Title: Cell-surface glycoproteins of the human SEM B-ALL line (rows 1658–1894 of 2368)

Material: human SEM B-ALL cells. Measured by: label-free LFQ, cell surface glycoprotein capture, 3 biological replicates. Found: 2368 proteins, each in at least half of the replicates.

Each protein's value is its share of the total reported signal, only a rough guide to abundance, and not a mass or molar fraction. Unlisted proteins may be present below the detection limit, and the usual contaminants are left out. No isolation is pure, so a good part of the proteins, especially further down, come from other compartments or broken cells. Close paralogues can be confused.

1658. NIBAN3, Protein Niban 3	19 ppm, found in 2 of 3
1659. POM121, Nuclear envelope pore membrane protein POM 121	19 ppm, found in 2 of 3, usual location: nucleus and nuclear pore complex
1660. ZNF24, Zinc finger protein 24	19 ppm, usual location: nucleus
1661. MLH1, DNA mismatch repair protein Mlh1	19 ppm, usual location: nucleus and chromosome
1662. MRPS17, Small ribosomal subunit protein uS17m	19 ppm, usual location: mitochondrion
1663. PSMD14, 26S proteasome non-ATPase regulatory subunit 14	19 ppm
1664. RAB13, Ras-related protein Rab-13	19 ppm, usual location: cell membrane and cytoplasmic vesicle membrane
1665. GEMIN4, Gem-associated protein 4	19 ppm, usual location: cytoplasm and nucleus
1666. ARPC1B, Actin-related protein 2/3 complex subunit 1B	19 ppm, usual location: cytoplasm and cytoskeleton
1667. TBL1XR1, F-box-like/WD repeat-containing protein TBL1XR1	19 ppm, usual location: nucleus
1668. DLL1, Delta-like protein 1	18 ppm, usual location: apical cell membrane and cell junction
1669. FKBP8, Peptidyl-prolyl cis-trans isomerase FKBP8	18 ppm, usual location: mitochondrion
1670. SPATS2L, SPATS2-like protein	18 ppm, usual location: cytoplasm and nucleus
1671. DBT, Lipoamide acyltransferase component of branched-chain alpha-keto acid dehydrogenase complex, mitochondrial	18 ppm, found in 2 of 3, usual location: mitochondrion
1672. USP10, Ubiquitin carboxyl-terminal hydrolase 10	18 ppm, usual location: cytoplasm and nucleus
1673. GCDH, Glutaryl-CoA dehydrogenase, mitochondrial	18 ppm, found in 2 of 3, usual location: mitochondrion
1674. PTPMT1, Phosphatidylglycerophosphatase and protein-tyrosine phosphatase 1	18 ppm, usual location: mitochondrion
1675. SNRNP40, U5 small nuclear ribonucleoprotein 40 kDa protein	18 ppm, usual location: nucleus
1676. NTPCR, Cancer-related nucleoside-triphosphatase	18 ppm
1677. TMEM106B, Transmembrane protein 106B	18 ppm, usual location: late endosome membrane and lysosome
1678. NDUFA2, NADH dehydrogenase [ubiquinone] 1 alpha subcomplex subunit 2	18 ppm, usual location: mitochondrion
1679. SEPTIN7, Septin-7	18 ppm, usual location: cytoplasm and chromosome
1680. PSMB8, Proteasome subunit beta type-8	18 ppm, usual location: cytoplasm and nucleus
1681. MRPS2, Small ribosomal subunit protein uS2m	18 ppm, usual location: mitochondrion
1682. NDUFB3, NADH dehydrogenase [ubiquinone] 1 beta subcomplex subunit 3	18 ppm, usual location: mitochondrion
1683. YTHDC1, YTH domain-containing protein 1	18 ppm, usual location: nucleus
1684. LRCH4, Leucine-rich repeat and calponin homology domain-containing protein 4	18 ppm, usual location: cell membrane
1685. CHID1, Chitinase domain-containing protein 1	18 ppm, usual location: secreted and lysosome
1686. RRAS2, Ras-related protein R-Ras2	18 ppm, usual location: cell membrane and Golgi
1687. GLA, Alpha-galactosidase A	18 ppm, usual location: lysosome
1688. PON2, Serum paraoxonase/arylesterase 2	18 ppm, found in 2 of 3, usual location: membrane
1689. STX7, Syntaxin-7	18 ppm, usual location: early endosome membrane
1690. PFKM, ATP-dependent 6-phosphofructokinase, muscle type	18 ppm, usual location: cytoplasm
1691. RNF130, E3 ubiquitin-protein ligase RNF130	18 ppm, found in 2 of 3, usual location: membrane and cytoplasm
1692. SEC22B, Vesicle-trafficking protein SEC22b	18 ppm, usual location: endoplasmic reticulum and Golgi
1693. SFXN2, Sideroflexin-2	18 ppm, usual location: mitochondrion
1694. CDIPT, CDP-diacylglycerol--inositol 3-phosphatidyltransferase	18 ppm, usual location: endoplasmic reticulum and cell membrane
1695. PTPRS, Receptor-type tyrosine-protein phosphatase S	18 ppm, found in 2 of 3, usual location: cell membrane and cell projection
1696. ACVR1, Activin receptor type-1	18 ppm, usual location: membrane
1697. UXS1, UDP-glucuronic acid decarboxylase 1	18 ppm, usual location: Golgi
1698. POR, NADPH--cytochrome P450 reductase	18 ppm, usual location: endoplasmic reticulum
1699. GBF1, Golgi-specific brefeldin A-resistance guanine nucleotide exchange factor 1	18 ppm, usual location: Golgi and endoplasmic reticulum
1700. PAF1, RNA polymerase II-associated factor 1 homolog	18 ppm, usual location: nucleus
1701. CD9, CD9 antigen	18 ppm, found in 2 of 3, usual location: cell membrane and membrane
1702. HAT1, Histone acetyltransferase type B catalytic subunit	18 ppm, usual location: nucleus and mitochondrion
1703. BPTF, Nucleosome-remodeling factor subunit BPTF	18 ppm, usual location: cytoplasm and nucleus
1704. FADS1, Acyl-CoA (8-3)-desaturase	18 ppm, usual location: endoplasmic reticulum and mitochondrion
1705. STRAP, Serine-threonine kinase receptor-associated protein	17 ppm, usual location: cytoplasm and nucleus
1706. EIF2B5, Translation initiation factor eIF2B subunit epsilon	17 ppm, usual location: cytoplasm and cytosol
1707. NLN, Neurolysin, mitochondrial	17 ppm, found in 2 of 3, usual location: mitochondrion and cytoplasm
1708. ANXA7, Annexin A7	17 ppm
1709. MARK2, Serine/threonine-protein kinase MARK2	17 ppm, usual location: cell membrane and cytoplasm
1710. IFNAR2, Interferon alpha/beta receptor 2	17 ppm, found in 2 of 3, usual location: cell membrane and secreted
1711. G6PD, Glucose-6-phosphate 1-dehydrogenase	17 ppm, usual location: cytoplasm and cytosol
1712. KMT2A, Histone-lysine N-methyltransferase 2A	17 ppm, usual location: nucleus
1713. NR3C1, Glucocorticoid receptor	17 ppm, found in 2 of 3, usual location: cytoplasm and nucleus
1714. PSMD10, 26S proteasome non-ATPase regulatory subunit 10	17 ppm, usual location: cytoplasm and nucleus
1715. FPGS, Folylpolyglutamate synthase, mitochondrial	17 ppm, usual location: mitochondrion and cytoplasm
1716. ZNF281, Zinc finger protein 281	17 ppm, usual location: nucleus
1717. PLRG1, Pleiotropic regulator 1	17 ppm, usual location: nucleus
1718. CBX4, E3 SUMO-protein ligase CBX4	17 ppm, usual location: nucleus
1719. TRPM2, Transient receptor potential cation channel subfamily M member 2	17 ppm, usual location: cell membrane and perikaryon
1720. NEK7, Serine/threonine-protein kinase Nek7	17 ppm, usual location: nucleus and cytoplasm
1721. SDHB, Succinate dehydrogenase [ubiquinone] iron-sulfur subunit, mitochondrial	17 ppm, usual location: mitochondrion
1722. ACOT7, Cytosolic acyl coenzyme A thioester hydrolase	17 ppm, usual location: cytoplasm and cytosol
1723. SLAMF6, SLAM family member 6	17 ppm, found in 2 of 3, usual location: cell membrane
1724. RBBP6, E3 ubiquitin-protein ligase RBBP6	17 ppm, found in 2 of 3, usual location: nucleus and nucleolus
1725. STK26, Serine/threonine-protein kinase 26	17 ppm, usual location: cytoplasm and Golgi
1726. ALG1, Chitobiosyldiphosphodolichol beta-mannosyltransferase	17 ppm, usual location: endoplasmic reticulum
1727. MTF2, Metal-response element-binding transcription factor 2	17 ppm, usual location: nucleus
1728. KDM1A, Lysine-specific histone demethylase 1A	17 ppm, usual location: nucleus and chromosome
1729. BOP1, Ribosome biogenesis protein BOP1	17 ppm, usual location: nucleus and nucleolus
1730. GDI2, Rab GDP dissociation inhibitor beta	17 ppm, usual location: cytoplasm and membrane
1731. FYTTD1, UAP56-interacting factor	17 ppm, usual location: nucleus and nucleoplasm
1732. CUL1, Cullin-1	17 ppm
1733. MIA3, Transport and Golgi organization protein 1 homolog	17 ppm, usual location: endoplasmic reticulum
1734. H1-10, Histone H1.10	17 ppm, usual location: nucleus and chromosome
1735. TLR6, Toll-like receptor 6	17 ppm, usual location: cell membrane and cytoplasmic vesicle
1736. EWSR1, RNA-binding protein EWS	17 ppm, usual location: nucleus and cytoplasm
1737. TM9SF4, Transmembrane 9 superfamily member 4	17 ppm, usual location: membrane and Golgi
1738. ATP6V0D1, V-type proton ATPase subunit d 1	17 ppm, usual location: membrane and lysosome
1739. SLC45A4, Solute carrier family 45 member 4	17 ppm, found in 2 of 3, usual location: membrane
1740. RPS15, Small ribosomal subunit protein uS19	17 ppm, usual location: cytoplasm
1741. GTF3C3, General transcription factor 3C polypeptide 3	17 ppm, usual location: nucleus
1742. FIP1L1, Pre-mRNA 3'-end-processing factor FIP1	17 ppm, usual location: nucleus
1743. ZNF146, Zinc finger protein OZF	17 ppm, usual location: nucleus
1744. CD244, Natural killer cell receptor 2B4	17 ppm, usual location: membrane and cell membrane
1745. RNF2, E3 ubiquitin-protein ligase RING2	16 ppm, usual location: nucleus and cytoplasm
1746. HDHD5, Haloacid dehalogenase-like hydrolase domain-containing 5	16 ppm
1747. CEMIP2, Cell surface hyaluronidase CEMIP2	16 ppm, usual location: cell membrane
1748. SUGP2, SURP and G-patch domain-containing protein 2	16 ppm, usual location: nucleus
1749. SRP9, Signal recognition particle 9 kDa protein	16 ppm, found in 2 of 3, usual location: cytoplasm
1750. AIP, AH receptor-interacting protein	16 ppm, usual location: cytoplasm
1751. FCMR, Immunoglobulin mu Fc receptor	16 ppm, found in 2 of 3, usual location: cell membrane and early endosome membrane
1752. NDUFB5, NADH dehydrogenase [ubiquinone] 1 beta subcomplex subunit 5, mitochondrial	16 ppm, usual location: mitochondrion
1753. DGLUCY, D-glutamate cyclase, mitochondrial	16 ppm, usual location: mitochondrion
1754. DCAF1, DDB1- and CUL4-associated factor 1	16 ppm, usual location: cytoplasm and nucleus
1755. SLC35B2, Adenosine 3'-phospho 5'-phosphosulfate transporter 1	16 ppm, usual location: Golgi
1756. RAB43, Ras-related protein Rab-43	16 ppm, usual location: cytoplasmic vesicle and phagosome
1757. TOMM40, Mitochondrial import receptor subunit TOM40 homolog	16 ppm, usual location: mitochondrion
1758. MRPL50, Large ribosomal subunit protein mL50	16 ppm, usual location: mitochondrion
1759. TMEM154, Transmembrane protein 154	16 ppm, usual location: membrane
1760. RBM4/RBM4B, RNA-binding protein 4	16 ppm, found in 2 of 3, usual location: nucleus and nucleolus
1761. ZNF148, Zinc finger protein 148	16 ppm, usual location: nucleus
1762. NEU3, Sialidase-3	16 ppm, usual location: cell membrane and membrane
1763. CDK14/CDK15, Cyclin-dependent kinase 14	16 ppm, usual location: cell membrane and cytoplasm
1764. DNM1L, Dynamin-1-like protein	16 ppm, usual location: cytoplasm and cytosol
1765. GSPT1, Eukaryotic peptide chain release factor GTP-binding subunit ERF3A	16 ppm
1766. PRRC2C, Protein PRRC2C	16 ppm, usual location: cytoplasm and stress granule
1767. SAE1, SUMO-activating enzyme subunit 1	16 ppm, usual location: nucleus
1768. DYNC1LI1, Cytoplasmic dynein 1 light intermediate chain 1	16 ppm, usual location: cytoplasm and chromosome
1769. KIFC1, Kinesin-like protein KIFC1	16 ppm, usual location: nucleus and cytoplasm
1770. NARS2, Asparaginyl-tRNA synthetase	16 ppm, usual location: mitochondrion
1771. NAA15, N-alpha-acetyltransferase 15, NatA auxiliary subunit	16 ppm, usual location: cytoplasm and nucleus
1772. SRM, Spermidine synthase	16 ppm
1773. EXOC1, Exocyst complex component 1	16 ppm, usual location: midbody and midbody ring
1774. RELT, Tumor necrosis factor receptor superfamily member 19L	16 ppm, usual location: cell membrane and cytoplasm
1775. WDR3, WD repeat-containing protein 3	16 ppm, usual location: nucleus and nucleolus
1776. GATAD2A, Transcriptional repressor p66-alpha	16 ppm, usual location: nucleus and chromosome
1777. RTF1, RNA polymerase-associated protein RTF1 homolog	15 ppm, usual location: nucleus and nucleoplasm
1778. RAVER1, Ribonucleoprotein PTB-binding 1	15 ppm, usual location: nucleus and cytoplasm
1779. PYGB, Glycogen phosphorylase, brain form	15 ppm
1780. ETHE1, Persulfide dioxygenase ETHE1, mitochondrial	15 ppm, found in 2 of 3, usual location: cytoplasm and nucleus
1781. WRNIP1, ATPase WRNIP1	15 ppm, usual location: nucleus and cytoplasm
1782. IPO11, Importin-11	15 ppm, usual location: cytoplasm and nucleus
1783. RTRAF, RNA transcription, translation and transport factor protein	15 ppm, usual location: nucleus and cytoplasm
1784. RIC8A, Chaperone Ric-8A	15 ppm, usual location: cytoplasm and cell cortex
1785. CPNE1, Copine-1	15 ppm, usual location: nucleus and cytoplasm
1786. ATP6AP1, V-type proton ATPase subunit S1	15 ppm, usual location: endoplasmic reticulum and cytoplasmic vesicle
1787. SLAIN1, SLAIN motif-containing protein 1	15 ppm, usual location: cytoplasm and cytoskeleton
1788. SYMPK, Symplekin	15 ppm, usual location: cytoplasm and cytoskeleton
1789. DCK, Deoxycytidine kinase	15 ppm, usual location: nucleus
1790. PLOD3, Multifunctional procollagen lysine hydroxylase and glycosyltransferase LH3	15 ppm, usual location: rough endoplasmic reticulum and endoplasmic reticulum
1791. TNFRSF10B, Tumor necrosis factor receptor superfamily member 10B	15 ppm, usual location: membrane
1792. EED, Polycomb protein EED	15 ppm, usual location: nucleus and chromosome
1793. ITGA9, Integrin alpha-9	15 ppm, usual location: membrane
1794. PTBP3, Polypyrimidine tract-binding protein 3	15 ppm
1795. EIF6, Eukaryotic translation initiation factor 6	15 ppm, found in 2 of 3, usual location: cytoplasm and nucleus
1796. RNH1, Ribonuclease inhibitor	15 ppm, usual location: cytoplasm and nucleus
1797. LMBRD2, G-protein coupled receptor-associated protein LMBRD2	15 ppm, found in 2 of 3, usual location: cell membrane
1798. FKBP5, Peptidyl-prolyl cis-trans isomerase FKBP5	15 ppm, usual location: cytoplasm and nucleus
1799. VAT1, Synaptic vesicle membrane protein VAT-1 homolog	15 ppm, usual location: cytoplasm and mitochondrion
1800. PPM1G, Protein phosphatase 1G	15 ppm, usual location: cytoplasm and membrane
1801. TCERG1, Transcription elongation regulator 1	15 ppm, usual location: nucleus
1802. LIG1, DNA ligase 1	15 ppm, usual location: nucleus
1803. CXXC1, CXXC-type zinc finger protein 1	15 ppm, usual location: nucleus
1804. LRFN1, Leucine-rich repeat and fibronectin type III domain-containing protein 1	15 ppm, usual location: membrane and synapse
1805. IQGAP2, Ras GTPase-activating-like protein IQGAP2	15 ppm
1806. BCAT1, Branched-chain-amino-acid aminotransferase, cytosolic	15 ppm, usual location: cytoplasm
1807. MCM3AP, Germinal-center associated nuclear protein	15 ppm, usual location: nucleus and nuclear pore complex
1808. POLR1C, DNA-directed RNA polymerases I and III subunit RPAC1	15 ppm, usual location: nucleus and nucleolus
1809. GAK, Cyclin-G-associated kinase	15 ppm, usual location: cytoplasm and perinuclear region
1810. TIMM23/TIMM23B, Mitochondrial import inner membrane translocase subunit Tim23	15 ppm, found in 2 of 3, usual location: mitochondrion
1811. AFG2A, ATPase family gene 2 protein homolog A	14 ppm, usual location: cytoplasm and mitochondrion
1812. CCDC134, Coiled-coil domain-containing protein 134	14 ppm, usual location: endoplasmic reticulum and secreted
1813. PUS1, Pseudouridylate synthase 1 homolog	14 ppm, usual location: mitochondrion and nucleus
1814. RBM17, Splicing factor 45	14 ppm, usual location: nucleus
1815. SKP1, S-phase kinase-associated protein 1	14 ppm, found in 2 of 3
1816. ESCO2, N-acetyltransferase ESCO2	14 ppm, usual location: nucleus and chromosome
1817. ADA2, Adenosine deaminase 2	14 ppm, usual location: secreted
1818. BCAS2, Pre-mRNA-splicing factor SPF27	14 ppm, usual location: nucleus and nucleolus
1819. GPATCH4, G patch domain-containing protein 4	14 ppm
1820. RAF1, RAF proto-oncogene serine/threonine-protein kinase	14 ppm, usual location: cytoplasm and cell membrane
1821. ARL6IP4, ADP-ribosylation factor-like protein 6-interacting protein 4	14 ppm, usual location: nucleus and nucleolus
1822. UPF2, Regulator of nonsense transcripts 2	14 ppm, usual location: cytoplasm and perinuclear region
1823. ARHGDIA, Rho GDP-dissociation inhibitor 1	14 ppm, usual location: cytoplasm
1824. LILRB2, Leukocyte immunoglobulin-like receptor subfamily B member 2	14 ppm, usual location: cell membrane
1825. WASHC4, WASH complex subunit 4	14 ppm, usual location: early endosome
1826. MRPS24, Small ribosomal subunit protein uS3m	14 ppm, found in 2 of 3, usual location: mitochondrion
1827. PRKAA1, 5'-AMP-activated protein kinase catalytic subunit alpha-1	14 ppm, found in 2 of 3, usual location: cytoplasm and nucleus
1828. POLR2H, DNA-directed RNA polymerases I, II, and III subunit RPABC3	14 ppm, usual location: nucleus and nucleolus
1829. BRD7, Bromodomain-containing protein 7	14 ppm, usual location: nucleus and chromosome
1830. GAS7, Growth arrest-specific protein 7	14 ppm, usual location: cytoplasm
1831. CABLES1, CDK5 and ABL1 enzyme substrate 1	14 ppm, usual location: nucleus and cytoplasm
1832. S100A11, Protein S100-A11	14 ppm, usual location: cytoplasm and nucleus
1833. PLCG2, 1-phosphatidylinositol 4,5-bisphosphate phosphodiesterase gamma-2	14 ppm, usual location: membrane raft
1834. ARPC2, Actin-related protein 2/3 complex subunit 2	14 ppm, usual location: cytoplasm and cytoskeleton
1835. CUL4A, Cullin-4A	14 ppm
1836. PLIN2, Perilipin-2	14 ppm, usual location: membrane and lipid droplet
1837. SRGAP2, SLIT-ROBO Rho GTPase-activating protein 2	14 ppm, usual location: cell membrane and cell projection
1838. MT-ATP6, ATP synthase F(0) complex subunit a	14 ppm, usual location: mitochondrion
1839. MED23, Mediator of RNA polymerase II transcription subunit 23	14 ppm, usual location: nucleus
1840. RNPS1, RNA-binding protein with serine-rich domain 1	14 ppm, usual location: nucleus and cytoplasm
1841. LSM12, Protein LSM12	14 ppm, usual location: cytoplasm
1842. TSPO, Translocator protein	14 ppm, usual location: mitochondrion
1843. PSIP1, PC4 and SFRS1-interacting protein	14 ppm, usual location: nucleus
1844. STXBP3, Syntaxin-binding protein 3	14 ppm, usual location: cytoplasm and cytosol
1845. GRSF1, G-rich sequence factor 1	14 ppm, usual location: mitochondrion and cytoplasm
1846. KIF11, Kinesin-like protein KIF11	14 ppm, usual location: cytoplasm and cytoskeleton
1847. HIBCH, 3-hydroxyisobutyryl-CoA hydrolase, mitochondrial	14 ppm, usual location: mitochondrion
1848. TBC1D24, TBC1 domain family member 24	14 ppm, usual location: cell membrane and cytoplasm
1849. SLC12A4, Solute carrier family 12 member 4	14 ppm, usual location: cell membrane
1850. CNNM1, Metal transporter CNNM1	14 ppm, usual location: cell membrane
1851. OLA1, Obg-like ATPase 1	14 ppm, usual location: cytoplasm and nucleus
1852. ERAL1, GTPase Era, mitochondrial	14 ppm, usual location: mitochondrion
1853. TFB1M, Dimethyladenosine transferase 1, mitochondrial	14 ppm, usual location: mitochondrion
1854. CYBA, Cytochrome b-245 light chain	14 ppm, usual location: cell membrane
1855. EMC7, Endoplasmic reticulum membrane protein complex subunit 7	14 ppm, usual location: endoplasmic reticulum
1856. VAC14, Protein VAC14 homolog	14 ppm, usual location: endosome membrane and microsome membrane
1857. XAB2, Pre-mRNA-splicing factor SYF1	14 ppm, usual location: nucleus
1858. SREK1, Splicing regulatory glutamine/lysine-rich protein 1	13 ppm, usual location: nucleus
1859. TMED1, Transmembrane emp24 domain-containing protein 1	13 ppm, usual location: cell membrane and endoplasmic reticulum
1860. SCO1, Protein SCO1 homolog, mitochondrial	13 ppm, found in 2 of 3, usual location: mitochondrion
1861. MMTAG2, Multiple myeloma tumor-associated protein 2	13 ppm
1862. MARCKS, Myristoylated alanine-rich C-kinase substrate	13 ppm, usual location: cell membrane and cytoplasm
1863. GTF3C4, General transcription factor 3C polypeptide 4	13 ppm, usual location: nucleus
1864. SF1, Splicing factor 1	13 ppm, usual location: nucleus
1865. FUBP1, Far upstream element-binding protein 1	13 ppm, found in 2 of 3, usual location: nucleus
1866. DDX31, ATP-dependent DNA helicase DDX31	13 ppm, usual location: nucleus and nucleolus
1867. HVCN1, Voltage-gated hydrogen channel 1	13 ppm, usual location: cell membrane and apical cell membrane
1868. PRCP, Lysosomal Pro-X carboxypeptidase	13 ppm, usual location: lysosome
1869. CLASP2, CLIP-associating protein 2	13 ppm, usual location: cytoplasm and cytoskeleton
1870. DNAJC10, DnaJ homolog subfamily C member 10	13 ppm, usual location: endoplasmic reticulum
1871. SRPK1, SRSF protein kinase 1	13 ppm, usual location: cytoplasm and nucleus
1872. FKBP2, Peptidyl-prolyl cis-trans isomerase FKBP2	13 ppm, found in 2 of 3, usual location: endoplasmic reticulum
1873. NAGA, Alpha-N-acetylgalactosaminidase	13 ppm, usual location: lysosome
1874. PCLAF, PCNA-associated factor	13 ppm, usual location: nucleus and cytoplasm
1875. CDK2, Cyclin-dependent kinase 2	13 ppm, usual location: cytoplasm and cytoskeleton
1876. SQSTM1, Sequestosome-1	13 ppm, usual location: cytoplasmic vesicle and autophagosome
1877. WARS1, Tryptophan--tRNA ligase, cytoplasmic	13 ppm, usual location: cytoplasm
1878. ARFGAP1, ADP-ribosylation factor GTPase-activating protein 1	13 ppm, found in 2 of 3, usual location: cytoplasm and Golgi
1879. MRE11, Double-strand break repair protein MRE11	13 ppm, usual location: nucleus and chromosome
1880. ITM2B, Integral membrane protein 2B	13 ppm, usual location: Golgi and cell membrane
1881. MYCBP2, E3 ubiquitin-protein ligase MYCBP2	13 ppm, found in 2 of 3, usual location: nucleus and cell projection
1882. MRPL45, Large ribosomal subunit protein mL45	13 ppm, usual location: mitochondrion
1883. PUM1, Pumilio homolog 1	13 ppm, usual location: cytoplasm and p-body
1884. RAB3GAP1, Rab3 GTPase-activating protein catalytic subunit	13 ppm, usual location: cytoplasm and endoplasmic reticulum
1885. ARHGAP25, Rho GTPase-activating protein 25	13 ppm
1886. CALHM2, Calcium homeostasis modulator protein 2	13 ppm, usual location: cell membrane
1887. GPATCH8, G patch domain-containing protein 8	13 ppm
1888. APBB1IP, Amyloid beta A4 precursor protein-binding family B member 1-interacting protein	13 ppm, usual location: cell membrane and cell projection
1889. WDR37, WD repeat-containing protein 37	13 ppm, usual location: cytoplasm and nucleus
1890. FTH1, Ferritin heavy chain	13 ppm, usual location: cytoplasm and lysosome
1891. PLSCR1, Phospholipid scramblase 1	13 ppm, usual location: cell membrane and nucleus
1892. WDR76, WD repeat-containing protein 76	13 ppm
1893. STAU2, Double-stranded RNA-binding protein Staufen homolog 2	13 ppm, usual location: cytoplasm and nucleus
1894. PLD4, 5'-3' exonuclease PLD4	13 ppm, found in 2 of 3, usual location: endoplasmic reticulum and Golgi